Homo sapiens CAV2 Caveolin-2 [P51636] (entries 1 to 202 of 404)

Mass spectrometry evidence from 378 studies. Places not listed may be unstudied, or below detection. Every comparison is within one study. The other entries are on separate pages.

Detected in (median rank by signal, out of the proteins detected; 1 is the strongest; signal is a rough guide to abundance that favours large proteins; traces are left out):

- temporal artery | #220 of 4200 (1 study)
- occipital artery | #250 of 4200 (1 study)
- lung microvascular endothelial cells | #340 of 4600 (1 study)
- thoracic aorta | #550 of 6800 (1 study)
- olfactory mucosa | #410 of 3300 (1 study)
- intrahepatic cholangiocarcinoma cell lines | #410 of 2700 (1 study)
- visceral adipose tissue | #400 of 2400 (2 studies, 340 to 460)
- amnion | #390 of 2100 (1 study)
- interventricular septum | #770 of 5400 (1 study)
- dermis | #530 of 2500 (2 studies, 160 to 900)
- OE33 cells | #780 of 5500 (1 study)
- thrombus | #520 of 2300 (1 study)
- liver sinusoidal endothelial cells | #900 of 6800 (1 study)
- HCCLM3 cells | #860 of 5800 (1 study)
- adipocytes | #750 of 3700 (2 studies, 140 to 1400)
- muscle-tendon tissue | #670 of 3000 (1 study)
- femoral artery | #800 of 3600 (1 study)
- endothelial colony forming cells | #1200 of 8300 (1 study)
- cultured adipocytes | #1000 of 6000 (1 study)
- Ewing sarcoma cells | #1100 of 7300 (1 study)
- hTERT-BJ-5ta fibroblasts | #650 of 2300 (1 study)
- brown adipocytes | #750 of 3100 (1 study)
- hepatic stellate cells | #1100 of 6400 (1 study)
- bronchial epithelial cells | #1100 of 5500 (1 study)
- amniotic fluid cells | #740 of 2700 (1 study)
- GAMG cells | #1200 of 7000 (2 studies, 1100 to 1300)
- HaCaT cells | #1400 of 8400 (3 studies, 340 to 3200)
- HFF-1 cells (Homo sapiens with Monkeypox virus) | #830 of 3000 (1 study)
- subcutaneous adipose tissue | #840 of 3100 (4 studies, 440 to 1100)
- pericytes (Homo sapiens with Human immunodeficiency virus 1 with Severe acute respiratory syndrome coronavirus 2) | #1200 of 6500 (1 study)
- type 1 skeletal muscle fibers | #690 of 1900 (1 study)
- HFF-1 cells | #1100 of 4700 (4 studies, 640 to 3500)
- dermal lymphatic endothelial cells | #1100 of 4600 (1 study)
- dermal fibroblasts | #1300 of 5700 (9 studies, middle half 820 to 2300)
- myotubes | #1200 of 4800 (1 study)
- pericytes | #1400 of 6500 (1 study)
- RCC4 cells | #1400 of 6300 (1 study)
- bronchial epithelial cells (Homo sapiens with Severe acute respiratory syndrome-related coronavirus) | #1300 of 5400 (1 study)
- cytotrophoblast progenitor cells | #990 of 2900 (1 study)
- HGEK-16 gingival keratinocytes | #1000 of 3100 (1 study)
- pericytes (Homo sapiens with Severe acute respiratory syndrome coronavirus 2) | #1500 of 6500 (1 study)
- HBLAK cells | #910 of 2400 (1 study)
- heart left ventricle | #1400 of 5500 (3 studies, 1200 to 3000)
- EBC-1 cells | #1300 of 5000 (2 studies, 970 to 1700)
- lung | #1600 of 7300 (4 studies, 400 to 5600)
- blood outgrowth endothelial cells | #1700 of 8300 (1 study)
- mesenchymal stem cells | #1100 of 3000 (2 studies, 740 to 1400)
- cancer-associated fibroblasts | #1600 of 6700 (2 studies, 560 to 2600)
- CuFi-5 cells | #1200 of 3700 (1 study)
- right atrial appendage | #1200 of 3900 (1 study)
- pancreatic ductal adenocarcinoma cells | #750 of 1400 (1 study)
- bronchial epithelial cells (Homo sapiens with Severe acute respiratory syndrome coronavirus 2) | #1500 of 5400 (1 study)
- SCC-25 cells | #1200 of 3300 (1 study)
- HPAF-II cells | #1500 of 4900 (1 study)
- alveolar type 2 epithelial cells | #1100 of 2600 (1 study)
- SW1710 cells | #1100 of 2500 (1 study)
- left ventricle | #1500 of 5300 (4 studies, 410 to 1700)
- iPSC-derived astrocytes | #1800 of 6900 (2 studies, 1600 to 2000)
- N/TERT-1 keratinocytes | #1800 of 6900 (1 study)
- DU145 cells | #1700 of 6200 (2 studies, 610 to 2800)
- adipose-derived stem cells | #1200 of 3100 (1 study)
- liver endothelial cells | #2000 of 8400 (1 study)
- HFF-1 cells (Homo sapiens with Human betaherpesvirus 5) | #1600 of 5100 (1 study)
- HGEK-16 gingival keratinocytes (Homo sapiens with Aggregatibacter aphrophilus) | #1300 of 3300 (1 study)
- HGEK-16 gingival keratinocytes (Homo sapiens with Aggregatibacter actinomycetemcomitans) | #1300 of 3300 (1 study)
- outer annulus fibrosus | #890 of 1500 (1 study)
- IMR-90 cells | #2000 of 7500 (1 study)
- HGEK-16 gingival keratinocytes (Homo sapiens with Aggregatibacter aphrophilus with Aggregatibacter actinomycetemcomitans) | #1300 of 3300 (1 study)
- A549-ACE2 cells (Homo sapiens with Severe acute respiratory syndrome-related coronavirus) | #1700 of 5700 (1 study)
- type 2 skeletal muscle fibers | #1000 of 1900 (1 study)
- podocytes | #1300 of 2900 (1 study)
- WI-38 cells | #1200 of 2500 (1 study)
- lung endothelial cells | #2200 of 8500 (1 study)
- SU.86.86 cells | #2100 of 7900 (1 study)
- Capan-2 cells | #1700 of 4900 (1 study)
- iPSC-derived endothelial cells | #2000 of 6700 (1 study)
- skin organoid epidermis | #2100 of 7100 (1 study)
- KGN cells | #1600 of 4100 (3 studies, 750 to 1700)
- meninges | #1300 of 2800 (2 studies, 1200 to 1400)
- urinary bladder | #1700 of 4600 (1 study)
- left ventricle myocardium | #1300 of 2800 (1 study)
- aortic valve | #1500 of 3800 (1 study)
- meibomian gland carcinoma cells | #1500 of 3800 (1 study)
- soleus muscle | #1500 of 3600 (1 study)
- osteoblasts | #2100 of 7100 (1 study)
- colon mucosa | #1600 of 4200 (1 study)
- myocardium | #1300 of 2800 (1 study)
- SK-OV-3 cells | #1600 of 3900 (2 studies, 1500 to 1700)
- H1688 cells | #1200 of 2200 (1 study)
- head and neck squamous cell carcinoma tumor | #2500 of 9200 (1 study)
- kidney endothelial cells | #2400 of 8500 (1 study)
- heart | #1700 of 4300 (2 studies, 910 to 2600)
- coronary artery smooth muscle cells | #1600 of 3600 (2 studies)
- Tig120 fibroblasts | #1600 of 3500 (1 study)
- A549 cells (Homo sapiens with Simian adenovirus Y25 with Severe acute respiratory syndrome coronavirus 2) | #2200 of 6400 (1 study)
- AsPC-1 cells | #2200 of 6700 (1 study)
- PEO1 cells | #2200 of 6300 (1 study)
- 1BR3-hTERT cells | #2400 of 7400 (1 study)
- foreskin fibroblasts | #1700 of 3900 (2 studies, 980 to 2500)
- SaOS-2 cells | #2300 of 7000 (1 study)
- olfactory bulb | #1600 of 3300 (1 study)
- NCI-H2030 cells | #2100 of 5600 (2 studies, 1700 to 2400)
- thyroid gland | #1800 of 4000 (1 study)
- keratinocytes | #1800 of 4000 (3 studies, 1200 to 1900)
- cardiac endothelial cells | #2600 of 8400 (1 study)
- mitral valve | #1600 of 3000 (1 study)
- brain endothelial cells | #2700 of 8500 (1 study)
- OECM-1 cells | #2400 of 6700 (1 study)
- H441 cells | #2600 of 7700 (2 studies, 2000 to 3100)
- skeletal muscle fibers | #1700 of 3200 (1 study)
- SW1990 cells | #2500 of 7000 (1 study)
- bone marrow mesenchymal stromal cells | #2100 of 4800 (2 studies, 1400 to 2800)
- iPSC-derived myoblasts | #2200 of 5700 (1 study)
- left atrial appendage | #1400 of 2200 (1 study)
- VM-Cub-1 cells | #1500 of 2400 (1 study)
- HSC-6 cells | #1700 of 3200 (1 study)
- umbilical vein endothelial cells | #2200 of 5400 (3 studies, 810 to 3800)
- astrocytes | #2300 of 5600 (1 study)
- A549 cells | #2500 of 6300 (17 studies, middle half 2100 to 3300)
- U251 cells | #2300 of 5400 (1 study)
- EGI-1 cells | #2400 of 5800 (1 study)
- hCMEC/D3 cells | #2400 of 5500 (2 studies, 1600 to 3100)
- dermal microvascular endothelial cells | #2600 of 6500 (1 study)
- HPNE cells | #2300 of 4900 (1 study)
- UM-UC-3 cells | #1800 of 3100 (1 study)
- RT-112 cells | #1700 of 2600 (1 study)
- BT12 cells | #1600 of 2400 (1 study)
- A549 cells (Homo sapiens with Severe acute respiratory syndrome coronavirus 2) | #2500 of 5500 (2 studies, 1700 to 3200)
- HCT116 cells | #2600 of 6000 (20 studies, middle half 2300 to 3200)
- RPE-1 cells | #2300 of 4600 (1 study)
- intracellular in epithelial cells (Pseudomonas aeruginosa with Homo sapiens) | #2200 of 4200 (1 study)
- lung tumor | #2700 of 6600 (3 studies, 2200 to 4100)
- MDA-MB-231 cells | #2700 of 6300 (10 studies, middle half 2100 to 3300)
- skin fibroblasts | #2300 of 4400 (5 studies, 540 to 2600)
- synovial fibroblasts | #2600 of 6000 (1 study)
- SGBS preadipocytes | #1800 of 2600 (1 study)
- organotypic epidermis | #2800 of 6700 (1 study)
- cardiac fibroblasts | #2200 of 3900 (1 study)
- glioblastoma cells | #2800 of 6700 (2 studies, 2000 to 3700)
- TIG-3 cells | #2800 of 6700 (1 study)
- fibroblasts | #2600 of 5700 (6 studies, 1100 to 4600)
- MCF10A cells | #2800 of 6300 (5 studies, 1200 to 5100)
- astrocytes (Homo sapiens with Human immunodeficiency virus 1 with Severe acute respiratory syndrome coronavirus 2) | #2600 of 5600 (1 study)
- melanoma | #2800 of 6100 (2 studies, 2600 to 2900)
- skeletal muscle myotubes | #2100 of 3600 (1 study)
- lung adenocarcinoma cells | #3000 of 7100 (2 studies, 2300 to 3800)
- HPAC cells | #2800 of 6100 (1 study)
- skin | #2500 of 4700 (5 studies, 1600 to 3300)
- OVCAR-8 cells | #2800 of 6000 (1 study)
- RPTEC/TERT1 cells | #2300 of 4000 (1 study)
- aortic endothelial cells | #3400 of 8600 (1 study)
- astrocytes (Homo sapiens with Severe acute respiratory syndrome coronavirus 2) | #2700 of 5600 (1 study)
- HUVEC | #3000 of 6500 (5 studies, 1200 to 3500)
- osteosarcoma cells | #3100 of 7100 (1 study)
- MRC-5 cells (Homo sapiens with Simian adenovirus Y25 with Severe acute respiratory syndrome coronavirus 2) | #2900 of 5900 (1 study)
- HFFF2 cells | #3000 of 6700 (1 study)
- A549-ACE2 cells | #2900 of 6000 (2 studies, 1800 to 4000)
- MRC-5 cells | #2900 of 5900 (1 study)
- A549-ACE2 cells (Homo sapiens with Severe acute respiratory syndrome coronavirus 2) | #2900 of 6000 (2 studies, 1900 to 3900)
- cholangiocytes | #3300 of 7500 (1 study)
- coronary artery endothelial cells | #2600 of 4800 (1 study)
- cultured cancer cells | #3500 of 8300 (1 study)
- N/TERT keratinocytes | #2600 of 4700 (1 study)
- kidney | #2600 of 4500 (1 study)
- kidney tubular epithelial cells | #3700 of 9200 (1 study)
- BT-549 cells | #2800 of 5200 (2 studies, 1700 to 3800)
- PSN1 cells | #3600 of 8900 (1 study)
- bone marrow mesenchymal stem cells | #2900 of 5500 (2 studies, 2800 to 3000)
- craniopharyngioma | #2800 of 5300 (1 study)
- endothelial cells | #2600 of 4300 (1 study)
- HT-1080 cells | #3700 of 8900 (1 study)
- bladder cancer cell lines | #2700 of 4900 (1 study)
- cardiac organoids | #3200 of 6600 (1 study)
- cervical squamous cell carcinoma cells | #3200 of 6300 (1 study)
- MelJuso cells | #2300 of 3400 (1 study)
- AC16 cells | #3200 of 6500 (2 studies, 2400 to 4100)
- SKOV3-IP1 cells | #3200 of 6300 (1 study)
- Hs 578T cells | #3100 of 5800 (1 study)
- A549 cells (Homo sapiens with Human adenovirus C serotype 5) | #3100 of 5600 (1 study)
- pancreatic islets | #2800 of 4700 (1 study)
- A549 cells (Homo sapiens with Influenza B virus) | #3000 of 5300 (1 study)
- ovarian tumor | #3600 of 7700 (2 studies, 3500 to 3800)
- HBEC3-KT cells | #2800 of 4600 (1 study)
- DAOY cells | #3500 of 7000 (1 study)
- Panc-1 cells | #3400 of 6600 (5 studies, 2000 to 3900)
- giant cell tumor of bone cells | #3500 of 7000 (1 study)
- A431 cells | #3300 of 6200 (2 studies, 1700 to 5000)
- MIA PaCa-2 cells | #3300 of 5800 (2 studies, 3100 to 3400)
- luminal progenitor cells | #3300 of 5800 (1 study)
- fibroblasts (Homo sapiens with Human betaherpesvirus 5) | #3600 of 6900 (1 study)
- A673 cells | #3300 of 5900 (2 studies, 3200 to 3500)
- articular chondrocytes | #3700 of 7200 (1 study)
- carotid atherosclerotic plaque | #2900 of 4400 (1 study)
- KYSE-270 cells | #4000 of 8300 (1 study)
- SNU-387 cells | #3500 of 6300 (2 studies, 3100 to 3900)
- U2OS cells | #3700 of 6900 (4 studies, 2400 to 5300)
- A549 cells (Homo sapiens with Influenza A virus) | #3300 of 5600 (3 studies, 1800 to 5200)
- SW480 cells | #4100 of 8500 (1 study)
- DKFZ-BT40 cells | #3400 of 5600 (1 study)
- glioma stem cells | #3800 of 7000 (1 study)
- LPS141 cells | #3700 of 6600 (1 study)
- HUVEC-CS cells | #3500 of 5900 (1 study)